## PF3D7_1037300 – ADP/ATP translocase in Plasmodium falciparum

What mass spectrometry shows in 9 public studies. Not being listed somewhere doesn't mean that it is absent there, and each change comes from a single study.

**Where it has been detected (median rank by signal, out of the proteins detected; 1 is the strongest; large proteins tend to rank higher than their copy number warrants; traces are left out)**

* gametocytes | rank 23 of 4300 (1 study)
* stage V gametocytes | rank 51 of 2300 (1 study)
* cultured cells | rank 72 of 3500 (3 studies, 55 to 100)
* asexual blood stage (Plasmodium falciparum with Homo sapiens) | rank 230 of 5900 (1 study)
* cultured cells (Plasmodium falciparum with Homo sapiens) | rank 260 of 2500 (1 study)

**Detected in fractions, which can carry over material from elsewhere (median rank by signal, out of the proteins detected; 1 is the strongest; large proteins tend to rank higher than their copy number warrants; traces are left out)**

* gametocytes, 45-60% sucrose fraction | rank 7 of 1700 (1 study)
* gametocytes, 35-45% sucrose fraction | rank 7 of 1700 (1 study)
* gametocytes, 25-35% sucrose fraction | rank 39 of 1600 (1 study)

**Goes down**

* Plasmodium falciparum gametocytes in cultured human red blood cells; GD1 knockout vs wild type, day 5: 1.5-fold (n=5)

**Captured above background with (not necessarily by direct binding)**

* GFP-trap pull-downs from nuclear extract of mixed-stage asexual Plasmodium falciparum 3D7 parasites; PHD2-GFP pull-down vs control beads: 3.8-fold (n=4)
* GFP-trap pull-downs from nuclear extract of mixed-stage asexual Plasmodium falciparum 3D7 parasites; BDP1-GFP pull-down vs control beads: 2.8-fold (n=4)
* GFP-trap pull-downs from nuclear extract of mixed-stage asexual Plasmodium falciparum 3D7 parasites; PF3D7_0306100-GFP pull-down vs control beads: 2.7-fold (n=4)
* GFP-trap pull-downs from nuclear extract of mixed-stage asexual Plasmodium falciparum 3D7 parasites; PF3D7_1451200-GFP pull-down vs control beads: 2.4-fold (n=4)
* probe pull-downs from saponin-freed Plasmodium falciparum 3D7 blood-stage parasites; probe 1590 pull-down vs DMSO control: quantified only in probe 1590 (n=3)
* probe pull-downs from saponin-freed Plasmodium falciparum 3D7 blood-stage parasites; probe 1591 pull-down vs DMSO control: quantified only in probe 1591 (n=3)